== Neurospora crassa NCU00793 (Trehalose phosphate synthase) ==

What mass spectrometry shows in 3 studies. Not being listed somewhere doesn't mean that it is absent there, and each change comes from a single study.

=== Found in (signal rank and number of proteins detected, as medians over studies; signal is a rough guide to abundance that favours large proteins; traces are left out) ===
  conidia — rank 430 of 3600 (1 study)
  mycelium — rank 450 of 3600 (1 study)
  cultured cells — rank 680 of 3200 (2 studies, 470 to 900)